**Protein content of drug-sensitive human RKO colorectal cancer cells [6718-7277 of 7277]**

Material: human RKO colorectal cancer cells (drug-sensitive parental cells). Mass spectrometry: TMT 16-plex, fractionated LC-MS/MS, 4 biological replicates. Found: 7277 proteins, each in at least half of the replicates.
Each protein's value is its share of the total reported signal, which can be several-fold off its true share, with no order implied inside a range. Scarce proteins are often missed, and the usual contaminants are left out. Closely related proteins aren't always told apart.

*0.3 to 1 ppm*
- ABCC5
- ABHD6
- ACAD10
- ACTL8
- ADARB1
- AEBP2
- AGAP1
- AMDHD1
- ANKRD12
- ANKRD16
- ANKRD46
- ANKS6
- AP1S2
- AP4M1
- APOBEC3F
- ARG1
- ARL13B
- ARL6
- ARVCF
- ASF1B
- ASRGL1
- ATG4C
- ATP6V1E2
- BBLN
- BCDIN3D
- BCL7A
- BICD1
- BRIP1
- BTBD8
- BTN2A1
- C17orf75
- C1orf122
- CABLES1
- CACHD1
- CAPN9
- CARD6
- CARD8
- CASKIN1
- CASP10
- CASP8AP2
- CBARP
- CCDC126
- CCDC28A
- CCN3
- CCNE2
- CD99L2
- CDC34
- CDK16
- CDX2
- CEBPA
- CENPH
- CEP83
- CERCAM
- CHCHD10
- CHSY1
- CLIC2
- CLK1
- CLN8
- CLSTN1
- CNOT6
- COMMD3
- COX7C
- CRTC1
- DBNDD1
- DCAF15
- DCP2
- DCUN1D3
- DGCR2
- DGKH
- DGUOK
- DMTN
- DNA2
- DNAJB5
- DNAJC6
- DNASE1L1
- DNM1
- DONSON
- DOP1A
- DPH1
- DTL
- DUSP6
- DXO
- DYNC2I2
- EDEM1
- EEPD1
- EFNB1
- EIF2AK3
- ELAC1
- ELK3
- EMB
- EME1
- EOLA1
- EPCAM
- ERC2
- ERN1
- ETFBKMT
- EXT1
- FAAP100
- FAM118A
- FAM171A1
- FAM174B
- FAM177A1
- FANCA
- FBRS
- FBXL4
- FBXO21
- FBXO3
- FBXO31
- FBXO33
- FBXO46
- FEM1C
- FGFR1OP2
- FOXA1
- FOXM1
- FRAS1
- FRMD6
- GABARAPL1
- GALNT4
- GAS2L1
- GAS2L3
- GAS6
- GCA
- GDPGP1
- GEN1
- GGACT
- GGT1
- GINS2
- GNA12
- GPATCH2
- GPN2
- GSDMD
- GSTO2
- HAUS7
- HDAC4
- HEATR5A
- HEXIM2
- HINT3
- HLA-F
- HOXB4
- HOXC8
- HSD17B7
- HSP90AA2P
- HSP90AA4P
- HSPA2
- ICE2
- IFIT3
- IFNGR2
- IFT52
- IFT56
- IFT57
- IGF1R
- ILRUN
- INO80B
- INPP5A
- IPMK
- IQSEC2
- IRF5
- ITPRIPL2
- JMJD7
- KANSL2
- KANSL3
- KAT5
- KCTD9
- KDM5B
- KIAA0513
- KLF13
- LAMA1
- LAMA5
- LDHD
- LEPROTL1
- LGALS3BP
- LGALS7
- LIX1L
- LMTK2
- LPIN3
- LRP5
- LRRCC1
- LYRM1
- MAML1
- MAP3K1
- MAP3K11
- MBIP
- MBTD1
- MCM8
- MDK
- MDM2
- MFHAS1
- MFSD10
- MFSD14B
- MGAT5
- MICALL2
- MINDY1
- MITF
- MLLT6
- MMS22L
- MOB3A
- MORC4
- MOSPD2
- MPHOSPH9
- MRTFA
- MST1R
- MT1B
- MT1L
- MT1M
- MTARC2
- MTF1
- MTMR4
- MTURN
- MYO1D
- MYO5B
- NAAA
- NABP1
- NARF
- NCCRP1
- NCEH1
- NDEL1
- NEO1
- NIN
- NIPA2
- NMNAT3
- NOCT
- NOTCH2NLB
- NUS1
- OBI1
- OCC1
- OIP5
- OMA1
- P2RX4
- P4HTM
- PABIR2
- PAN2
- PANX1
- PASK
- PBX2
- PCDHB13
- PCDHB2
- PCDHB7
- PCDHGB1
- PDCD7
- PDE3B
- PDE8A
- PDP2
- PDZD8
- PGAP6
- PGGHG
- PIGA
- PIGG
- PIK3C2B
- PKLR
- PLCD3
- PLD1
- PLEKHA1
- PLEKHA8
- PLEKHM1
- PLSCR3
- PNPLA2
- POLL
- POLR1H
- POTEF
- POTEKP
- PPP1R37
- PPP2R3A
- PPP4R3B
- PRELID1
- PRUNE1
- PTK6
- R3HDM2
- RAB15
- RAB39B
- RAB9B
- RAPGEF2
- RAPH1
- RASSF1
- RBAK
- RBM23
- REEP1
- RESF1
- REST
- RFX3
- RMI1
- RNF126
- RNF130
- RNF139
- RNF5
- RPGR
- RSAD1
- RUNDC1
- RUSC1
- SAMD8
- SAMD9L
- SBF2
- SCAPER
- SCLT1
- SDR9C7
- SEC63
- SELENOH
- SGO2
- SGTB
- SH3BP4
- SH3BP5
- SHPRH
- SIAH1
- SIX4
- SKA2
- SLC15A3
- SLC18B1
- SLC19A1
- SLC25A28
- SLC27A3
- SLX4IP
- SMCR8
- SNAP47
- SNRNP48
- SNX19
- SNX7
- SOX13
- SPATA33
- SPDL1
- SPIN2A
- SREBF2
- SSH2
- STARD13
- STIL
- SYBU
- SYNPO
- TARBP2
- TBC1D25
- THNSL2
- TICRR
- TIMM10B
- TLE1
- TMCC1
- TMEM106C
- TMEM135
- TMEM184B
- TMEM208
- TMEM50A
- TMEM98
- TNFSF9
- TOB2
- TPD52L1
- TPRA1
- TRMT10A
- TSPAN31
- TTPAL
- TXNDC15
- TXNIP
- TYRO3
- UACA
- UBE2G1
- UBE2J2
- UBL7
- UBOX5
- UGGT2
- UQCRFS1P1
- VIM
- VPS41
- WDFY2
- WDR19
- WDR35
- WDR76
- WEE1
- XRCC3
- ZBTB43
- ZCCHC7
- ZFAND2B
- ZFYVE9
- ZNF20
- ZNF284
- ZNF407
- ZNF428
- ZNF471
- ZNF502
- ZNF503
- ZNF567
- ZNF57
- ZNF580
- ZNF605
- ZNF668
- ZNF669
- ZNF692
- ZNF845
- ZWINT

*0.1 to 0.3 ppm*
- ABCA2
- ABCC10
- ABCD4
- ACTN3
- ADCY6
- ADSS1
- ANKIB1
- ANO8
- ARHGAP39
- ARID1A
- B4GALT3
- B4GALT5
- BDP1
- C9orf72
- CCDC32
- CCDC57
- CDIN1
- CDK18
- CIC
- CLCN5
- CNPY4
- CORO2A
- CRELD1
- CTNNAL1
- CTTNBP2
- DAB2
- DNAJB8
- DOLK
- DPP8
- EEIG1
- ELFN1
- ELOVL1
- FAM117A
- FAM131B
- FAM174A
- FANCG
- FASTKD1
- FBXL15
- FBXO44
- GNA15
- HECTD4
- HSD17B8
- ITM2B
- KIAA0232
- KIF13A
- KIZ
- KLHL25
- LZTS3
- MAU2
- MGLL
- MKRN1
- MRFAP1L2
- MSRB2
- MT1A
- MTCL2
- MTRFR
- MYH10
- NBPF8
- NDFIP1
- NOS1AP
- PAIP2
- PALB2
- PAM
- PANK3
- PARD6B
- PDZD11
- PIAS3
- PITPNM2
- PKP1
- PMF1
- PPIC
- PRKACB
- PRMT6
- RAB4B
- RAD51B
- RADX
- RBBP8
- RELT
- RIT1
- RNF121
- RPS6KA6
- RPS6KC1
- RYR2
- SEMA4B
- SH2B2
- SH3BP2
- SIK2
- SIVA1
- SLC30A6
- SLC41A2
- SLC4A10
- SLC5A6
- SLX4
- SMIM26
- SMURF1
- SNRK
- SP4
- STK17A
- SYTL4
- TAB3
- TBC1D14
- TBC1D7
- TBC1D8
- TBL1Y
- TIMM8B
- TMEM120A
- TMEM120B
- TRDMT1
- TTMP
- USP12
- VAMP1
- WASHC3
- WHAMM
- XIRP2
- ZNF224
- ZNF280D
- ZNF282
- ZNF345
- ZNF440
- ZNF627
- ZNF658
- ZNF746
- ZNF766
- ZNF84
- ZNG1F
- ZRSR2

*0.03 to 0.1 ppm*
- ADCK2
- ANKRD26
- ARHGEF35
- C6orf132
- CABLES2
- CCDC169
- CDC25C
- DIP2C
- DVL3
- EZH1
- FAM117B
- FARP2
- FLCN
- GAB1
- GPSM2
- HERPUD1
- HSP90AA5P
- LRRC45
- MED13L
- MLX
- MYBL1
- NAV1
- NDUFB2
- PCSK6
- PELI3
- PLEKHG1
- POF1B
- PRKD3
- PRPF40B
- RAD51D
- RNF138
- RNF187
- SLC30A4
- SPHK1
- TMED5
- TNFAIP3
- TOMM6
- ZMIZ1
- ZNF264
- ZNF439

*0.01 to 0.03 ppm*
- ACD
- ATXN7
- CDC14A
- CFAP58
- EPC2
- GSDMA
- HSP90AB2P
- OSTM1
- SETSIP
- TBC1D9
- ZFYVE27